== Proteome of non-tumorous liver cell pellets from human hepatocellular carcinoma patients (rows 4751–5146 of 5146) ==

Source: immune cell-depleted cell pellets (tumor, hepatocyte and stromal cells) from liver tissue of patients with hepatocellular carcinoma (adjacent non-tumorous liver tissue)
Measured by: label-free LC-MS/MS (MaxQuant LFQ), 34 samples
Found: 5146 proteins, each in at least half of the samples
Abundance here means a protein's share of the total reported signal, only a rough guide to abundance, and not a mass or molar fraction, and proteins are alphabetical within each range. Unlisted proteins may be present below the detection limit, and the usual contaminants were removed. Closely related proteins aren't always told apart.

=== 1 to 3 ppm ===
Angio-associated migratory cell protein (AAMP) [Q13685]; Protein AAR2 homolog (AAR2) [Q9Y312]; Phospholipid-transporting ATPase ABCA1 (ABCA1) [O95477]; Lysophosphatidic acid phosphatase type 6 (ACP6) [Q9NPH0]; AFG1-like ATPase (AFG1L) [Q8WV93]; Mitochondrial 10-formyltetrahydrofolate dehydrogenase (ALDH1L2) [Q3SY69]; Dol-P-Man:Man(5)GlcNAc(2)-PP-Dol alpha-1,3-mannosyltransferase (ALG3) [Q92685]; Anoctamin-1 (ANO1) [Q5XXA6]; Apolipoprotein A-V (APOA5) [Q6Q788]; Amyloid-beta precursor protein (APP) [P05067]; Aquaporin-1 (AQP1) [P29972]; Arfaptin-2 (ARFIP2) [P53365]; ADP-ribosylation factor-related protein 1 (ARFRP1) [Q13795].
Rho GTPase-activating protein 27 (ARHGAP27) [Q6ZUM4]; E3 ubiquitin-protein ligase ARIH2 (ARIH2) [O95376]; Autophagy-related protein 2 homolog A (ATG2A) [Q2TAZ0]; Sarcoplasmic/endoplasmic reticulum calcium ATPase 3 (ATP2A3) [Q93084]; Ataxin-2 (ATXN2) [Q99700]; BAG family molecular chaperone regulator 5 (BAG5) [Q9UL15]; BCAS3 microtubule associated cell migration factor (BCAS3) [Q9H6U6]; Bcl-2-like protein 1 (BCL2L1) [Q07817]; Biogenesis of lysosome-related organelles complex 1 subunit 5 (BLOC1S5) [Q8TDH9]; Bridge-like lipid transfer protein family member 3B (BLTP3B) [A0JNW5]; BLOC-1-related complex subunit 6 (BORCS6) [Q96GS4]; BRI3-binding protein (BRI3BP) [Q8WY22]; BSD domain-containing protein 1 (BSDC1) [Q9NW68].
Tyrosine-protein kinase BTK (BTK) [Q06187]; Butyrophilin subfamily 2 member A1 (BTN2A1) [Q7KYR7]; Carnosine N-methyltransferase (CARNMT1) [Q8N4J0]; Core-binding factor subunit beta (CBFB) [Q13951]; Vacuolar fusion protein CCZ1 homolog B (CCZ1B/CCZ1) [P86790]; CD180 antigen (CD180) [Q99467]; CD276 antigen (CD276) [Q5ZPR3]; CD48 antigen (CD48) [P09326]; CD82 antigen (CD82) [P27701]; Pre-mRNA-processing factor 17 (CDC40) [O60508]; Cyclin-dependent kinase 1 (CDK1) [P06493]; Cyclin-dependent kinase 9 (CDK9) [P50750]; CDKN2A-interacting protein (CDKN2AIP) [Q9NXV6].
CUGBP Elav-like family member 2 (CELF2) [O95319]; Chromodomain-helicase-DNA-binding protein 1-like (CHD1L) [Q86WJ1]; Protein cholesin (CHLSN) [Q9BRJ6]; Rab proteins geranylgeranyltransferase component A 1 (CHM) [P24386]; Charged multivesicular body protein 7 (CHMP7) [Q8WUX9]; Carbohydrate sulfotransferase 14 (CHST14) [Q8NCH0]; H(+)/Cl(-) exchange transporter 3 (CLCN3) [P51790]; Cx9C motif-containing protein 4 (CMC4) [P56277]; Metal transporter CNNM3 (CNNM3) [Q8NE01]; CCR4-NOT transcription complex subunit 10 (CNOT10) [Q9H9A5]; Collagen alpha-1(VIII) chain (COL8A1) [P27658]; Coatomer subunit zeta-2 (COPZ2) [Q9P299]; Copine-8 (CPNE8) [Q86YQ8].
Casein kinase I isoform gamma-3 (CSNK1G3/CSNK1G2/CSNK1G1) [Q9Y6M4]; Cleavage stimulation factor subunit 2 tau variant (CSTF2T) [Q9H0L4]; NADH-cytochrome b5 reductase 2 (CYB5R2) [Q6BCY4]; Cytochrome P450 2C19 (CYP2C19) [P33261]; Cytochrome P450 4A22 (CYP4A22) [Q5TCH4]; dCTP pyrophosphatase 1 (DCTPP1) [Q9H773]; Probable ATP-dependent RNA helicase DDX28 (DDX28) [Q9NUL7]; ATP-dependent RNA helicase DDX50 (DDX50) [Q9BQ39]; Differentially expressed in FDCP 6 homolog (DEF6) [Q9H4E7]; DIS3-like exonuclease 2 (DIS3L2) [Q8IYB7]; DnaJ homolog subfamily B member 2 (DNAJB2) [P25686]; DnaJ homolog subfamily B member 6 (DNAJB6) [O75190]; Mitochondrial import inner membrane translocase subunit TIM14 (DNAJC19) [Q96DA6].
DnaJ homolog subfamily C member 9 (DNAJC9) [Q8WXX5]; Diphthine methyl ester synthase (DPH5) [Q9H2P9]; Dual specificity protein phosphatase 12 (DUSP12) [Q9UNI6]; Dymeclin (DYM) [Q7RTS9]; Elongation factor 1-alpha 2 (EEF1A2) [Q05639]; Histone-lysine N-methyltransferase EHMT2 (EHMT2) [Q96KQ7]; eIF-2-alpha kinase GCN2 (EIF2AK4) [Q9P2K8]; Very long chain fatty acid elongase 2 (ELOVL2) [Q9NXB9]; Band 4.1-like protein 4B (EPB41L4B) [Q9H329]; General transcription and DNA repair factor IIH helicase subunit XPD (ERCC2) [P18074]; Exocyst complex component 3-like protein 2 (EXOC3L2) [Q2M3D2]; Coagulation factor XIII B chain (F13B) [P05160]; 40-kDa huntingtin-associated protein (F8A1) [P23610].
Protein FAM13A (FAM13A/FAM13C) [O94988]; Pseudokinase FAM20A (FAM20A) [Q96MK3]; F-box/LRR-repeat protein 18 (FBXL18) [Q96ME1]; Fc receptor-like protein 5 (FCRL5) [Q96RD9]; FHF complex subunit HOOK-interacting protein 2B (FHIP2B) [Q86V87]; Peptidyl-prolyl cis-trans isomerase FKBP7 (FKBP7) [Q9Y680]; pre-rRNA 2'-O-ribose RNA methyltransferase FTSJ3 (FTSJ3) [Q8IY81]; Fucose mutarotase (FUOM) [A2VDF0]; RNA-binding protein FXR2 (FXR2) [P51116]; Galactocerebrosidase (GALC) [P54803]; Ganglioside-induced differentiation-associated protein 2 (GDAP2) [Q9NXN4]; GTPase IMAP family member 7 (GIMAP7) [Q8NHV1]; PDZ domain-containing protein GIPC1 (GIPC1) [O14908].
Glomulin (GLMN) [Q92990]; GMP reductase 1 (GMPR) [P36959]; Golgi membrane protein 1 (GOLM1) [Q8NBJ4]; Protein GOLM2 (GOLM2) [Q6P4E1]; Glypican-4 (GPC4) [O75487]; Neuronal membrane glycoprotein M6-a (GPM6A) [P51674]; GRB2-related adapter protein 2 (GRAP2) [O75791]; Growth hormone-regulated TBC protein 1 (GRTP1) [Q5TC63]; General transcription factor 3C polypeptide 3 (GTF3C3) [Q9Y5Q9]; General transcription factor 3C polypeptide 5 (GTF3C5) [Q9Y5Q8]; Putative GTP-binding protein 6 (GTPBP6) [O43824]; Hemoglobin subunit mu (HBM) [Q6B0K9]; HEAT repeat-containing protein 3 (HEATR3) [Q7Z4Q2].
HLA class I histocompatibility antigen, alpha chain F (HLA-F) [P30511]; 3-hydroxy-3-methylglutaryl-coenzyme A reductase (HMGCR) [P04035]; High mobility group nucleosome-binding domain-containing protein 4 (HMGN4) [O00479]; Putative hydroxypyruvate isomerase (HYI) [Q5T013]; Insulin-like growth factor 2 (IGF2) [P01344]; Insulin-like growth factor 2 mRNA-binding protein 1 (IGF2BP1) [Q9NZI8]; Immunoglobulin heavy variable 3-49 (IGHV3-49) [A0A0A0MS15]; Interleukin-18 (IL18) [Q14116]; Interleukin-6 receptor subunit beta (IL6ST) [P40189]; Inosine-5'-monophosphate dehydrogenase 1 (IMPDH1) [P20839]; Integrator complex subunit 2 (INTS2) [Q9H0H0]; Interferon regulatory factor 2-binding protein 2 (IRF2BP2) [Q7Z5L9]; Integrin alpha-9 (ITGA9) [Q13797].
Integrin beta-4 (ITGB4) [P16144]; Histone acetyltransferase KAT7 (KAT7) [O95251]; E3 ubiquitin-protein ligase KCMF1 (KCMF1) [Q9P0J7]; EKC/KEOPS complex subunit LAGE3 (LAGE3) [Q14657]; LIM domain-containing protein 2 (LIMD2) [Q9BT23]; U6 snRNA-associated Sm-like protein LSm4 (LSM4) [Q9Y4Z0]; Latent-transforming growth factor beta-binding protein 4 (LTBP4) [Q8N2S1]; Leucine zipper protein 1 (LUZP1) [Q86V48]; MAP kinase-activated protein kinase 3 (MAPKAPK3) [Q16644]; Mannan-binding lectin serine protease 2 (MASP2) [O00187]; 12S rRNA N(4)-cytidine methyltransferase METTL15 (METTL15) [A6NJ78]; Mitochondrial fission factor (MFF) [Q9GZY8]; Lactadherin (MFGE8) [Q08431].
[F-actin]-monooxygenase MICAL1 (MICAL1) [Q8TDZ2]; Myeloid leukemia factor 2 (MLF2) [Q15773]; Neutrophil collagenase (MMP8) [P22894]; Molybdopterin synthase catalytic subunit (MOCS2) [O96007]; M-phase phosphoprotein 8 (MPHOSPH8) [Q99549]; C-type mannose receptor 2 (MRC2) [Q9UBG0]; Large ribosomal subunit protein mL63 (MRPL57) [Q9BQC6]; Metallothionein-1H (MT1H) [P80294]; Methylenetetrahydrofolate reductase (NADPH) (MTHFR) [P42898]; Phosphatidylinositol-3-phosphate phosphatase MTMR1 (MTMR1) [Q13613]; E3 ubiquitin-protein ligase MYCBP2 (MYCBP2) [O75592]; Nibrin (NBN) [O60934]; Serine/threonine-protein kinase Nek6 (NEK6) [Q9HC98].
Transcriptional repressor NF-X1 (NFX1) [Q12986]; Neuroguidin (NGDN) [Q8NEJ9]; Nischarin (NISCH) [Q9Y2I1]; NF-kappa-B inhibitor-interacting Ras-like protein 2 (NKIRAS2) [Q9NYR9]; Notchless protein homolog 1 (NLE1) [Q9NVX2]; Nucleolar and coiled-body phosphoprotein 1 (NOLC1) [Q14978]; Nitric oxide synthase-interacting protein (NOSIP) [Q9Y314]; COUP transcription factor 2 (NR2F2/NR2F1) [P24468]; Nuclear exosome regulator NRDE2 (NRDE2) [Q9H7Z3]; Nurim (NRM) [Q8IXM6]; Nucleoporin p58/p45 (NUP58) [Q9BVL2]; tRNA N6-adenosine threonylcarbamoyltransferase, mitochondrial (OSGEPL1) [Q9H4B0]; Deubiquitinase OTUD6B (OTUD6B) [Q8N6M0].
p21-activated protein kinase-interacting protein 1 (PAK1IP1) [Q9NWT1]; Partitioning defective 3 homolog (PARD3) [Q8TEW0]; Presenilin-associated rhomboid-like protein, mitochondrial (PARL) [Q9H300]; PEST proteolytic signal-containing nuclear protein (PCNP) [Q8WW12]; Procollagen C-endopeptidase enhancer 1 (PCOLCE) [Q15113]; Proprotein convertase subtilisin/kexin type 6 (PCSK6) [P29122]; cGMP-inhibited 3',5'-cyclic phosphodiesterase 3B (PDE3B) [Q13370]; PDZ domain-containing protein 11 (PDZD11) [Q5EBL8]; Prefoldin subunit 4 (PFDN4) [Q9NQP4]; CDP-diacylglycerol--glycerol-3-phosphate 3-phosphatidyltransferase, mitochondrial (PGS1) [Q32NB8]; PHD finger protein 1 (PHF1) [O43189]; Pleckstrin homology-like domain family B member 1 (PHLDB1) [Q86UU1]; GPI-anchor transamidase (PIGK) [Q92643].
Phosphatidylinositol 4,5-bisphosphate 3-kinase catalytic subunit delta isoform (PIK3CD) [O00329]; 1-phosphatidylinositol 4,5-bisphosphate phosphodiesterase beta-3 (PLCB3) [Q01970]; Pleckstrin homology domain-containing family F member 1 (PLEKHF1) [Q96S99]; Proteolipid protein 2 (PLP2) [Q04941]; Peptidyl-prolyl cis-trans isomerase C (PPIC) [P45877]; Inositol hexakisphosphate and diphosphoinositol-pentakisphosphate kinase 2 (PPIP5K2) [O43314]; cGMP-dependent protein kinase 1 (PRKG1) [Q13976]; Pre-mRNA-processing factor 39 (PRPF39) [Q86UA1]; Exopolyphosphatase PRUNE1 (PRUNE1) [Q86TP1]; Receptor-type tyrosine-protein phosphatase eta (PTPRJ) [Q12913]; Pseudouridylate synthase 7 homolog (PUS7) [Q96PZ0]; Ras-related protein Rab-9A (RAB9A) [P51151]; Ras GTPase-activating protein 1 (RASA1) [P20936].
Ras association domain-containing protein 2 (RASSF2) [P50749]; RNA-binding protein 26 (RBM26) [Q5T8P6]; RNA 3'-terminal phosphate cyclase-like protein (RCL1) [Q9Y2P8]; Reticulocalbin-3 (RCN3) [Q96D15]; CapZ-interacting protein (RCSD1) [Q6JBY9]; Proto-oncogene c-Rel (REL) [Q04864]; RalBP1-associated Eps domain-containing protein 1 (REPS1) [Q96D71]; Replication factor C subunit 4 (RFC4) [P35249]; Man(5)GlcNAc(2)-PP-dolichol translocation protein RFT1 (RFT1) [Q96AA3]; Ribosomal oxygenase 2 (RIOX2) [Q8IUF8]; E3 ubiquitin-protein transferase RMND5A (RMND5A) [Q9H871]; Regulatory-associated protein of mTOR (RPTOR) [Q8N122]; Rhotekin (RTKN) [Q9BST9].
Serum amyloid A-1 protein (SAA1) [P0DJI8]; Myotubularin-related protein 13 (SBF2) [Q86WG5]; Secretory carrier-associated membrane protein 3 (SCAMP3) [O14828]; Serpin B10 (SERPINB10) [P48595]; SH3 and PX domain-containing protein 2B (SH3PXD2B) [A1X283]; Src kinase-associated phosphoprotein 2 (SKAP2) [O75563]; Kidney mitochondrial carrier protein 1 (SLC25A30) [Q5SVS4]; Calcium/manganese antiporter SLC30A10 (SLC30A10) [Q6XR72]; Solute carrier family 38 member 10 (SLC38A10) [Q9HBR0]; Zinc transporter ZIP9 (SLC39A9) [Q9NUM3]; Sodium/hydrogen exchanger 9 (SLC9A9) [Q8IVB4]; Cyclic GMP-AMP phosphodiesterase SMPDL3A (SMPDL3A) [Q92484]; SPARC (SPARC) [P09486].
Protein spinster homolog 1 (SPNS1) [Q9H2V7]; Spondin-1 (SPON1) [Q9HCB6]; Serine/arginine-rich splicing factor 4 (SRSF4) [Q08170]; Translocon-associated protein subunit beta (SSR2) [P43308]; Serine/threonine-protein kinase 11-interacting protein (STK11IP) [Q8N1F8]; Serine/threonine-protein kinase 16 (STK16) [O75716]; Syntaxin-16 (STX16) [O14662]; Syntaxin-binding protein 5 (STXBP5) [Q5T5C0]; Tumor-associated calcium signal transducer 2 (TACSTD2) [P09758]; TBC1 domain family member 2B (TBC1D2B) [Q9UPU7]; TBC1 domain family member 8B (TBC1D8B) [Q0IIM8]; Transcription elongation factor, mitochondrial (TEFM) [Q96QE5]; Telomeric repeat-binding factor 2 (TERF2) [Q15554].
Protein THEMIS2 (THEMIS2) [Q5TEJ8]; Probable tRNA(His) guanylyltransferase (THG1L) [Q9NWX6]; THO complex subunit 5 (THOC5) [Q13769]; THO complex subunit 7 (THOC7) [Q6I9Y2]; Tight junction protein ZO-3 (TJP3) [O95049]; Toll-like receptor 2 (TLR2) [O60603]; Toll-like receptor 3 (TLR3) [O15455]; Translation machinery-associated protein 7B (TMA7B/TMA7) [A0A024R1R8]; Transmembrane protein 208 (TMEM208) [Q9BTX3]; Transmembrane protein 41B (TMEM41B) [Q5BJD5]; Transmembrane protein 50A (TMEM50A) [O95807]; Transmembrane protein 62 (TMEM62) [Q0P6H9]; Transmembrane protein 87B (TMEM87B) [Q96K49].
Torsin-2A (TOR2A) [Q5JU69]; Tumor protein D53 (TPD52L1) [Q16890]; TraB domain-containing protein (TRABD) [Q9H4I3]; Trafficking protein particle complex subunit 9 (TRAPPC9) [Q96Q05]; TP53-regulated inhibitor of apoptosis 1 (TRIAP1) [O43715]; tRNA (adenine(58)-N(1))-methyltransferase, mitochondrial (TRMT61B) [Q9BVS5]; Tuberin (TSC2) [P49815]; Tetraspanin-6 (TSPAN6) [O43657]; Tetratricopeptide repeat protein 39B (TTC39B) [Q5VTQ0]; Tetratricopeptide repeat protein 4 (TTC4) [O95801]; Thioredoxin domain-containing protein 15 (TXNDC15) [Q96J42]; Thioredoxin domain-containing protein 9 (TXNDC9) [O14530]; Uridine-cytidine kinase 2 (UCK2) [Q9BZX2].
Protein unc-13 homolog D (UNC13D) [Q70J99]; Vesicle-associated membrane protein 5 (VAMP5) [O95183]; Vasorin (VASN) [Q6EMK4]; von Willebrand factor A domain-containing protein 1 (VWA1) [Q6PCB0]; WD repeat-containing protein 55 (WDR55) [Q9H6Y2]; WD repeat-containing protein 74 (WDR74) [Q6RFH5]; DNA repair protein XRCC4 (XRCC4) [Q13426]; Protein YIPF3 (YIPF3) [Q9GZM5]; ATP-dependent zinc metalloprotease YME1L1 (YME1L1) [Q96TA2]; Zinc finger CCCH domain-containing protein 11A (ZC3H11A) [O75152]; Zinc finger CCCH domain-containing protein 7B (ZC3H7B) [Q9UGR2]; Zinc finger protein 638 (ZNF638) [Q14966]; E3 ubiquitin-protein ligase ZNRF2 (ZNRF2) [Q8NHG8].
Zinc finger protein ZPR1 (ZPR1) [O75312].

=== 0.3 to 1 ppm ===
ADAMTS-like protein 4 (ADAMTSL4) [Q6UY14]; A-kinase anchor protein 13 (AKAP13) [Q12802]; Aldehyde dehydrogenase, dimeric NADP-preferring (ALDH3A1) [P30838]; Rho guanine nucleotide exchange factor 18 (ARHGEF18) [Q6ZSZ5]; Splicing regulator ARVCF (ARVCF) [O00192]; Beta-1,4-galactosyltransferase 7 (B4GALT7) [Q9UBV7]; Bridging integrator 2 (BIN2) [Q9UBW5]; Hematopoietic progenitor cell antigen CD34 (CD34) [P28906]; T-cell surface glycoprotein CD8 alpha chain (CD8A) [P01732]; Cyclin-dependent kinase 18 (CDK18) [Q07002]; UMP-CMP kinase 2, mitochondrial (CMPK2) [Q5EBM0]; CCR4-NOT transcription complex subunit 6-like (CNOT6L) [Q96LI5]; Coilin (COIL) [P38432]; Collagen alpha-1(XV) chain (COL15A1) [P39059]; Collagen alpha-1(V) chain (COL5A1) [P20908]; Collectin-11 (COLEC11) [Q9BWP8]; Atypical kinase COQ8B, mitochondrial (COQ8B) [Q96D53]; Cytochrome P450 2S1 (CYP2S1) [Q96SQ9].
Cytohesin-1 (CYTH1) [Q15438]; Pre-mRNA-splicing factor ATP-dependent RNA helicase PRP16 (DHX38) [Q92620]; Death-inducer obliterator 1 (DIDO1) [Q9BTC0]; D-aminoacyl-tRNA deacylase 2 (DTD2) [Q96FN9]; Elongin-A (ELOA) [Q14241]; Protein FAM234A (FAM234A) [Q9H0X4]; Prolyl endopeptidase FAP (FAP) [Q12884]; FAST kinase domain-containing protein 1, mitochondrial (FASTKD1) [Q53R41]; FHF complex subunit HOOK-interacting protein 1B (FHIP1B) [Q8N612]; Acyl-coenzyme A diphosphatase FITM2 (FITM2) [Q8N6M3]; Peptidyl-prolyl cis-trans isomerase FKBP10 (FKBP10) [Q96AY3]; Filamin-C (FLNC) [Q14315]; Fibromodulin (FMOD) [Q06828]; FYN-binding protein 1 (FYB1) [O15117]; Ganglioside-induced differentiation-associated protein 1 (GDAP1) [Q8TB36]; Gem-associated protein 4 (GEMIN4) [P57678]; ARF GTPase-activating protein GIT1 (GIT1) [Q9Y2X7]; Guanine nucleotide-binding protein G(I)/G(S)/G(O) subunit gamma-11 (GNG11) [P61952].
Protein GPR107 (GPR107) [Q5VW38]; Guanylate cyclase soluble subunit beta-1 (GUCY1B1) [Q02153]; Hyaluronidase-2 (HYAL2) [Q12891]; Intercellular adhesion molecule 3 (ICAM3) [P32942]; Integrator complex subunit 11 (INTS11) [Q5TA45]; Integrin alpha-7 (ITGA7) [Q13683]; Lysine-specific demethylase 3B (KDM3B) [Q7LBC6]; Kelch-like ECH-associated protein 1 (KEAP1) [Q14145]; Laminin subunit alpha-2 (LAMA2) [P24043]; Laminin subunit alpha-4 (LAMA4) [Q16363]; DNA ligase 4 (LIG4) [P49917]; Leucine-rich repeat-containing protein 25 (LRRC25) [Q8N386]; Leucine-rich repeat flightless-interacting protein 2 (LRRFIP2) [Q9Y608]; Putative RNA-binding protein Luc7-like 1 (LUC7L) [Q9NQ29]; Mannosyl-oligosaccharide 1,2-alpha-mannosidase IB (MAN1A2) [O60476]; Mediator of DNA damage checkpoint protein 1 (MDC1) [Q14676]; Calcium uptake protein 1, mitochondrial (MICU1) [Q9BPX6]; Calcium uptake protein 2, mitochondrial (MICU2) [Q8IYU8].
Carbohydrate-responsive element-binding protein (MLXIPL) [Q9NP71]; Large ribosomal subunit protein mL40 (MRPL40) [Q9NQ50]; Small ribosomal subunit protein bS18m (MRPS18C) [Q9Y3D5]; 5-taurinomethyluridine-[tRNA] synthase subunit MTO1, mitochondrial (MTO1) [Q9Y2Z2]; Next to BRCA1 gene 1 protein (NBR1) [Q14596]; Neutrophil cytosol factor 4 (NCF4) [Q15080]; Nucleoporin NDC1 (NDC1) [Q9BTX1]; NF-kappa-B inhibitor beta (NFKBIB) [Q15653]; Ninjurin-1 (NINJ1) [Q92982]; Nucleoside diphosphate kinase 6 (NME6) [O75414]; NAD(P)H dehydrogenase [quinone] 1 (NQO1) [P15559]; 2'-5'-oligoadenylate synthase-like protein (OASL) [Q15646]; Outer dense fiber protein 2 (ODF2) [Q5BJF6]; Olfactomedin-4 (OLFM4) [Q6UX06]; Partitioning defective 3 homolog B (PARD3B) [Q8TEW8]; Retinal rod rhodopsin-sensitive cGMP 3',5'-cyclic phosphodiesterase subunit delta (PDE6D) [O43924]; Phosphorylase b kinase regulatory subunit alpha, skeletal muscle isoform (PHKA1) [P46020]; Phospholipase D1 (PLD1) [Q13393].
Procollagen-lysine,2-oxoglutarate 5-dioxygenase 2 (PLOD2) [O00469]; cAMP-dependent protein kinase type II-beta regulatory subunit (PRKAR2B) [P31323]; Protein kinase C beta type (PRKCB) [P05771]; Receptor-type tyrosine-protein phosphatase epsilon (PTPRE) [P23469]; Peptidyl-tRNA hydrolase (PTRH1) [Q86Y79]; Pyrroline-5-carboxylate reductase 2 (PYCR2) [Q96C36]; Ras-related protein Rab-31 (RAB31) [Q13636]; Rab9 effector protein with kelch motifs (RABEPK) [Q7Z6M1]; Ribonucleoprotein PTB-binding 1 (RAVER1) [Q8IY67]; Ribonuclease H2 subunit B (RNASEH2B) [Q5TBB1]; Ribosomal protein S6 kinase alpha-4 (RPS6KA4) [O75676]; Ribosome biogenesis regulatory protein homolog (RRS1) [Q15050]; Reticulon-2 (RTN2) [O75298]; SAP30-binding protein (SAP30BP) [Q9UHR5]; Secernin-1 (SCRN1) [Q12765]; Stromal cell-derived factor 2 (SDF2) [Q99470]; Succinate dehydrogenase assembly factor 3, mitochondrial (SDHAF3) [Q9NRP4]; Delta-sarcoglycan (SGCD) [Q92629].
Solute carrier family 12 member 2 (SLC12A2) [P55011]; Solute carrier family 15 member 4 (SLC15A4) [Q8N697]; Sialin (SLC17A5) [Q9NRA2]; Spectrin beta chain, non-erythrocytic 5 (SPTBN5) [Q9NRC6]; RNA polymerase II subunit A C-terminal domain phosphatase SSU72 (SSU72) [Q9NP77]; Suppressor of tumorigenicity 7 protein (ST7) [Q9NRC1]; Syntaxin-3 (STX3) [Q13277]; Formylglycine-generating enzyme (SUMF1) [Q8NBK3]; Telomerase protein component 1 (TEP1) [Q99973]; Thrombospondin-2 (THBS2) [P35442]; Acyl-coenzyme A thioesterase THEM4 (THEM4) [Q5T1C6]; Mitochondrial import inner membrane translocase subunit Tim17-A (TIMM17A) [Q99595]; Mitochondrial import inner membrane translocase subunit Tim17-B (TIMM17B) [O60830]; Protein lifeguard 3 (TMBIM1) [Q969X1]; Transmembrane protein 161A (TMEM161A) [Q9NX61]; Transmembrane protein 223 (TMEM223) [A0PJW6]; Transmembrane protein with metallophosphoesterase domain (TMPPE) [Q6ZT21]; Two pore channel protein 1 (TPCN1) [Q9ULQ1].
Tubulin beta-1 chain (TUBB1) [Q9H4B7]; Non-receptor tyrosine-protein kinase TYK2 (TYK2) [P29597]; Upstream-binding protein 1 (UBP1) [Q9NZI7]; Versican core protein (VCAN) [P13611]; Vascular endothelial zinc finger 1 (VEZF1) [Q14119]; Pantetheine hydrolase VNN2 (VNN2) [O95498]; WD repeat- and FYVE domain-containing protein 4 (WDFY4) [Q6ZS81]; Xaa-Pro aminopeptidase 2 (XPNPEP2) [O43895]; Protein YIF1B (YIF1B) [Q5BJH7]; E3 ubiquitin-protein ligase ZFP91 (ZFP91) [Q96JP5]; Zinc finger protein with KRAB and SCAN domains 1 (ZKSCAN1) [P17029]; Zinc finger MYM-type protein 3 (ZMYM3) [Q14202]; Zinc finger protein 384 (ZNF384) [Q8TF68]; Zinc finger protein 740 (ZNF740) [Q8NDX6]; Zinc finger SWIM domain-containing protein 8 (ZSWIM8) [A7E2V4].

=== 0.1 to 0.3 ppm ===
Long-chain-fatty-acid--CoA ligase 6 (ACSL6) [Q9UKU0]; T-cell differentiation antigen CD6 (CD6) [P30203]; HIG1 domain family member 2A, mitochondrial (HIGD2A) [Q9BW72]; Interleukin-32 (IL32) [P24001]; Kelch domain-containing protein 10 (KLHDC10) [Q6PID8]; Latent-transforming growth factor beta-binding protein 2 (LTBP2) [Q14767]; Membrane-bound glycerophospholipid O-acyltransferase 1 (MBOAT1) [Q6ZNC8]; Pyrroline-5-carboxylate reductase 1, mitochondrial (PYCR1) [P32322]; Transcription factor Sp1 (SP1) [P08047]; Ubiquitin D (UBD) [O15205]; U3 small nucleolar RNA-associated protein 14 homolog A (UTP14A) [Q9BVJ6]; Zinc finger MYND domain-containing protein 11 (ZMYND11) [Q15326].